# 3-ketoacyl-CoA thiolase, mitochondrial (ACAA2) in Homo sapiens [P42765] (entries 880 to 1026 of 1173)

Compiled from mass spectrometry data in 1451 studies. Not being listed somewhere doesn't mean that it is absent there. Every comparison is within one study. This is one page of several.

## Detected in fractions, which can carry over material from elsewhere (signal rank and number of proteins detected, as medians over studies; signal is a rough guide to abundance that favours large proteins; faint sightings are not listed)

  fibroblasts, nucleus (Homo sapiens with Murine respirovirus)	no. 860 of 6600 (1 study)
  REH cells, cell surface	no. 500 of 2300 (1 study)
  pancreatic cancer cell lines, cell surface	no. 640 of 3600 (1 study)
  Huh7 cells, cytoplasm	no. 820 of 5700 (1 study)
  HD-MB03 cells, nucleus	no. 500 of 2200 (1 study)
  stomach, ultrafiltrate below 10 kDa	no. 450 of 1700 (1 study)
  pancreatic stellate cells, cell surface	no. 460 of 1800 (1 study)
  HUVEC, extracellular matrix deposit	no. 450 of 1700 (1 study)
  AMO-1 cells, cell surface	no. 570 of 2600 (3 studies, 510 to 720)
  MDA-MB-231 cells, membranes	no. 740 of 4300 (1 study)
  SEM cells, cell surface	no. 550 of 2400 (1 study)
  iPSC-derived cardiac fibroblast matrix, decellularized extracellular matrix	no. 870 of 5700 (1 study)
  lung, soluble fraction	no. 550 of 2300 (1 study)
  HUVEC, culture medium	no. 650 of 3100 (1 study)
  cerebral cortex, sarkosyl-insoluble fraction	no. 510 of 1800 (1 study)
  LS1034 cells, culture medium	no. 900 of 5700 (1 study)
  Caco-2 cells, culture medium	no. 530 of 2000 (1 study)
  Caco-2 cells, membranes	no. 630 of 2600 (1 study)
  MIA PaCa-2 cells, membranes	no. 590 of 2300 (1 study)
  umbilical vein endothelial cells, mitochondria	no. 680 of 2900 (1 study)
  NCCIT cells, membranes	no. 740 of 3400 (1 study)
  virions (Zaire ebolavirus with Homo sapiens)	no. 740 of 3300 (1 study)
  H1299 cells, nuclear inclusions	no. 750 of 3300 (1 study)
  C-33 A cells, cytoplasm	no. 620 of 2300 (1 study)
  metastatic melanoma tissue, extracellular vesicles	no. 1000 of 6000 (1 study)
  BxPC-3 cells, culture medium	no. 670 of 2600 (1 study)
  brain, sarkosyl-insoluble fraction	no. 680 of 2500 (1 study)
  umbilical vein endothelial cells, mitochondria (Homo sapiens with Acinetobacter baumannii)	no. 710 of 2600 (1 study)
  NGP cells, plasma membrane	no. 1100 of 5500 (1 study)
  PC-3 cells, membranes	no. 970 of 4600 (1 study)
  fetal cortex cerebroids, cellular CHAPS-soluble fraction	no. 760 of 2700 (1 study)
  EBV B lymphoblastoid cells, cell surface	no. 770 of 2700 (1 study)
  ASC52telo cells, extracellular vesicles	no. 910 of 3700 (1 study)
  hippocampus, lysis buffer extract	no. 1000 of 4300 (1 study)
  P493-6 cells, membranes	no. 800 of 2700 (1 study)
  HBEC34-KT cells, culture medium	no. 1100 of 5000 (1 study)
  LAPC-4 cells, extracellular vesicles	no. 1300 of 5600 (1 study)
  engineered vascular tissue, ECM-enriched extract (guanidine)	no. 1500 of 7800 (1 study)
  BEAS-2B cells, cytoplasm	no. 1100 of 3800 (1 study)
  MDA-MB-231 cells, nucleus	no. 1200 of 4600 (1 study)
  neuroblastoma xenograft, plasma membrane	no. 1100 of 4300 (1 study)
  brain white matter, myelin	no. 1200 of 4600 (1 study)
  SW480 cells, culture medium	no. 1300 of 5100 (1 study)
  foreskin fibroblasts, cytoplasm	no. 1400 of 5900 (1 study)
  retina, RIPA buffer extract	no. 1200 of 4600 (1 study)
  glioblastoma cells, mitochondria-associated membranes	no. 1600 of 7500 (1 study)
  HEK293F cells, cytoplasm	no. 1400 of 5700 (1 study)
  cerebral cortex, microvessels	no. 1600 of 6100 (1 study)

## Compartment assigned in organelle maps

  mitochondrion	U2OS cells, Flp-In 293 cells, MRC-5 cells, fibroblasts, HFFF2 cells, liver, HEK293 cells, SGBS adipocytes, THP-1 cells, iNeurons, iPSC-CMs, CFBE41o- cells, A549 cells

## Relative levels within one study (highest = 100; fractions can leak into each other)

  biliary tract cancer cell lines 100, haematopoietic and lymphoid cancer cell lines 68, soft tissue cancer cell lines 67, pancreas cancer cell lines 60, down to upper aerodigestive tract cancer cell lines 12
  HCC1187 cells 100, HCC1569 cells 67, LCC2 cells 54, BT-549 cells 50, down to HCC1954 cells 23
  CAL-51 cells 100, SUM149PT cells 91, MDA-MB-157 cells 67, HCC38 cells 65, down to HCC1419 cells 26
  hepatocytes 100, Kupffer cells 11, hepatic stellate cells 2, liver sinusoidal endothelial cells 1
  induced pluripotent stem cells 100, embryoid bodies 55, foreskin fibroblasts 49
  HT-29 cells 100, induced pluripotent stem cells 98, RKO cells 57
  ME-1 cells 100, MM1 cells 100, RS4;11 cells 89, Kasumi-1 cells 79, down to PLB-985 cells 2
  SK-MEL-3 cells 100, RPMI-7951 cells 53, SK-MEL-1 cells 37, G-361 cells 35, down to SH-4 cells 17
  TALL-104 cells 100, Kasumi-10 cells 45, MHH-CALL-2 cells 45, NALM-16 cells 42, down to DND-41 cells 7
  TT cells 100, KYSE-270 cells 91, SU.86.86 cells 62, COR-L24 cells 44
  Caco-2 cells membranes 100, SK-BR-3 cells membranes 9
  MKN cells 100, HFE cells 39, NUGC cells 11
  fractions of trophectoderm stem cells: nanovesicles 100, whole 51, extracellular vesicles 7
  SK-N-AS cells 100, Jurkat cells 25, HEK293T cells 21, CAL-33 cells 21
  adipocytes 100, white adipose tissue 73, stromal vascular fraction 42
  U2OS cells 100, RPE1 cells 52, HEK293T cells 31, HCT116 cells 10
  HepG2 cells 100, HuH-1 cells 92, SNU-387 cells 86, Hep3B cells 75, down to HLE cells 21
  NCI-H2030 cells 100, NCI-H1975 cells 80, MCF7 cells 68, LPS141 cells 52, down to A431 cells 3
  MIA PaCa-2 cells 100, HPAC cells 62, AsPC-1 cells 56, PANC-1 cells 20, down to SW1990 cells 19
  HepG2 cells 100, RKO cells 41, U2OS cells 40, A549 cells 20, down to LNCaP cells 2
  HepG2 cells 100, HuH-1 cells 93, SNU-387 cells 85, Hep3B cells 75, down to HLE cells 21
  OVSAHO cells 100, CaOV3 cells 96, JHOC-5 cells 76, A2780 cells 52, down to NIH:OVCAR-3 cells 31
  bone marrow reticulocytes 100
  fractions of neural stem cells: cytosol 100, whole 80, nucleus 26
  NOMO-1 cells 100, K562 cells 33, MOLM-16 cells 26
  MCF10A cells 100, BT-549 cells 27, MDA-MB-231 cells 12
  terminal ileum 100, proximal colon 49, distal colon 43
  fractions of HEK293T cells: whole 100, microsomes 35, REEP5-positive ER membrane vesicles 32
  fractions of HEK293T cells: whole 100, SEC61b-positive ER membrane vesicles 32, microsomes 25
  fractions of MDA-MB-231 cells: motile vesicles 100, large extracellular vesicles 32, blebbisomes 26, small extracellular vesicles 5

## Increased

  human AC16 cardiomyocyte cell line cells; shRPL3 with RPL3L expression vs parental RPL3-expressing cells, both with doxycycline for 8 days: 1.5× (n=3)
  human ASC/TERT1 adipose-derived mesenchymal stem cells carrying an empty vector; osteogenic induction for 14 days vs growth medium (day 0), mock control cells: 4.3× (n=3)
  human ASC/TERT1 adipose-derived mesenchymal stem cells carrying a control shRNA vector; osteogenic induction for 14 days vs growth medium (day 0), control shRNA cells: 4.2× (n=3)
  differentiated epithelial cells of human colon organoids grown in vitro vs stem cells of human colon organoids grown in vitro; differentiated cells vs stem cells: 1.6× (n=3)
  human CRL-1620 brain cancer cells; Plasmax vs DMEM culture medium: quantified only in Plasmax (n=3)
  human CRL-1620 brain cancer cells; Plasmax vs EMEM culture medium: quantified only in Plasmax (n=3)
  cultured human cells; STM METTL3 inhibitor vs DMSO: 1.5× (n=4)
  human neocortex-derived neuroepithelial stem cell cultures; 30 days of differentiation vs undifferentiated stem cells: 1.8× (n=3)
  human neocortex-derived neuroepithelial stem cell cultures; 60 days of differentiation vs undifferentiated stem cells: 2.7× (n=3)
  human neocortex-derived neuroepithelial stem cell cultures; 90 days of differentiation vs undifferentiated stem cells: 2.2× (n=3)
  human neocortex-derived neuroepithelial stem cell cultures; 120 days of differentiation vs undifferentiated stem cells: 2.5× (n=2)
  adipocytes differentiated in culture from stromal vascular fraction cells of human subcutaneous adipose tissue; rosiglitazone vs solvent control: 15× (n=7)
  esophageal biopsies from humans; Barrett's esophagus vs normal esophagus: 2× (n=5)
  human GSC456 glioblastoma stem cells; YRDC knockdown vs control knockdown, both in high threonine medium: 1.5× (n=4)
  human HCC827 lung adenocarcinoma cells; gefitinib-resistant HCC827/GR vs parental HCC827: 2.8× (n=3)
  human HCT116 colon cancer cells; 40 µM berberine vs DMSO control: 3.3× (n=3, technical repeats)
  human HCT116 colorectal cancer cells; CSC-enriched spheroids in serum-free 3D culture vs adherent parental cells in serum-containing medium: 3.9× (n=3)
  human HEK293 cells; MRPS27 knockout vs wild type: 2.7× (n=4)
  human HEK293 cells; MRPS31 knockout vs wild type: 3.4× (n=4)
  human HEK293 cells; ATP5F1B knockout vs wild type: 1.8× (n=3)
  human HEK293 cells; SDHA knockout vs control: 1.9× (n=3)
  human HEK293T cells; TIMMDC1 knockout vs wild type: 1.6× (n=3)
  culture medium of differentiated human HepaRG cells; 5 µM tebufenpyrad (24 h) vs DMSO solvent control: 3.2× (n=3)
  culture medium of differentiated human HepaRG cells; 10 µM tebufenpyrad (24 h) vs DMSO solvent control: 2.5× (n=3)
  human induced pluripotent stem cells undergoing hepatogenic differentiation; day 12 of HC3X differentiation vs day 0 undifferentiated: 3× (n=4)
  human induced pluripotent stem cells undergoing hepatogenic differentiation; day 20 of HC3X differentiation vs day 0 undifferentiated: 5.6× (n=4)
  3D spheroids of primary human hepatocytes; elafibranor (5x Cmax, 7 days) vs DMSO vehicle: 1.8× (n=5)
  human HL-60 acute myeloid leukemia cells; venetoclax-azacitidine resistant subline vs parental: 2.4× (n=4)
  human HMC3 microglial cells; narciclasine (24 h) vs DMSO: 1.8× (n=3)
  human HMC3 microglial cells; Torin2 (24 h) vs DMSO: 1.9× (n=3)
  human Huh7 hepatoma cells; MERS-CoV infection (24 h) vs mock: 1.5× (n=3)
  human imBMEP-A immortalized bone marrow erythroid progenitor cells; day 7 vs day 0 of differentiation: 3.5× (n=8)
  human IMR-32 neuroblastoma cells stably transduced with shRNA lentivirus; PHLDA1 silencing vs control shRNA: 1.8× (n=5)
  induced hepatocytes differentiated from human iPSCs in culture vs human induced pluripotent stem cells; induced hepatocytes vs iPSCs, both control: 4.9× (n=5)
  human iPSC-derived NGN2-induced glial-free excitatory neurons (igNeurons) differentiated from iPSCs; 9 days of differentiation vs undifferentiated iPSCs: 2× (n=3)
  human iPSC-derived cells carrying doxycycline-inducible NGN2, cultured feeder-free; day 7 of neuronal induction vs undifferentiated iPSCs: 2× (n=3)
  human iPSC-derived cells carrying doxycycline-inducible NGN2, cultured feeder-free; day 14 of neuronal induction vs undifferentiated iPSCs: 1.8× (n=3)
  infrarenal abdominal aorta tissue from human adults; aneurysm tissue without thrombus vs control aorta: 1.9× (n=5)
  human iPSC-derived cardiomyocytes; day 60 vs day 5 of maturation, wild type: 2.8× (n=3)
  human induced pluripotent stem cells differentiated into keratinocytes in culture; passage 0 vs day 17 of differentiation: 1.6× (n=5)
  human NGN3-inducible iPSC-derived neurons (NGN3m line) differentiated in culture; day 5 vs day 0 of doxycycline-induced NGN3 differentiation: 2.1× (n=3)
  human NGN3-inducible iPSC-derived neurons (NGN3m line) differentiated in culture; day 5 vs day 3 of doxycycline-induced NGN3 differentiation: 1.5× (n=3)
  human Ff-I01 iPSCs differentiated into hepatocyte-like cells in 2D culture; day 7 of differentiation vs day 0 iPSCs: 1.4× (n=3)
  human Ff-I01 iPSCs differentiated into hepatocyte-like cells in 2D culture; day 11 of differentiation vs day 0 iPSCs: 1.6× (n=3)
  human Ff-I01 iPSCs differentiated into hepatocyte-like cells in 2D culture; day 13 of differentiation vs day 0 iPSCs: 3× (n=3)
  human Ff-I01 iPSCs differentiated into hepatocyte-like cells in 2D culture; day 17 of differentiation vs day 0 iPSCs: 15× (n=2)
  human Ff-I01 iPSCs differentiated into hepatocyte-like cells in 2D culture; day 21 of differentiation vs day 0 iPSCs: 13× (n=3)
  human jejunal enteroids derived from adult stem cells; apical-out suspension culture vs Matrigel culture, both in differentiation medium for 6 days: 2.6× (n=4)
  human K029A melanoma cells; chronic BRAF-inhibitor resistant vs parental, both DMSO-treated: 1.6× (n=3)
  human K562 cells with SNORD127 gene inactivated; PMA vs untreated, in SNORD127-inactivated cells: 3.2× (n=3)
  human K562 cells with SNORD98 gene inactivated; PMA vs untreated, in SNORD98-inactivated cells: 2.3× (n=4)
  human K562 cells with SNORD91A gene inactivated; PMA vs untreated, in SNORD91A-inactivated cells: 2.1× (n=4)
  culture medium of human kidney PDGFRβ+ mesenchymal cells; TGF-β1 (72 h) vs untreated: 1.5× (n=3)
  immortalized human KM155C25 skeletal muscle satellite cells; differentiation day 1 (24 h) vs proliferating myoblasts (day -1): 1.3× (n=3)
  immortalized human KM155C25 skeletal muscle satellite cells; differentiation day 2 (48 h) vs proliferating myoblasts (day -1): 1.3× (n=3)
  fresh-frozen tumour tissue from patients with liver or bile duct cancers; hepatocellular carcinoma vs intrahepatic cholangiocarcinoma on normal liver: 3.8× (n=6)
  human LUHMES cells differentiated towards neurons in culture; day 15 of differentiation vs day 0, wild type: 1.7× (n=3)
  monocyte-derived myeloid cells from healthy human blood donors vs monocytes from healthy human blood donors; M1 macrophages vs monocytes: 1.7× (n=3)
  monocyte-derived myeloid cells from healthy human blood donors vs monocytes from healthy human blood donors; M2 macrophages vs monocytes: 2× (n=3)
  human MCF7 breast cancer cells; tamoxifen-resistant (TAMR) vs parental, both serum-starved and unstimulated: 1.6× (n=3)
  human MCF7 breast cancer cells; fulvestrant (15 days) vs untreated: 4.9× (n=3)
  human MDA-MB-231 triple-negative breast cancer cells; cisplatin-resistant vs cisplatin-sensitive: 1.6× (n=3)
  human MDA-MB-231 triple-negative breast cancer cells; cisplatin-resistant vs cisplatin-sensitive: 1.8× (n=3)
  human MDA-MB-231 breast cancer cells; palbociclib (7 days) vs DMSO, in serum-containing medium: 1.5× (n=2)
  human MDA-MB-231 breast cancer cells; palbociclib (7 days) vs DMSO, serum-free medium for the last 24 h: 1.4× (n=3)
  serum-free culture medium of human MDA-MB-231 breast cancer cells; palbociclib (7 days) vs DMSO: 1.8× (n=3)
  human MDA-MB-231 triple-negative breast cancer cells; radioresistant vs parental (radiosensitive): 2× (n=3)
  human MIA PaCa-2 pancreatic cancer cells; JPH203 vs untreated: 1.3× (n=3)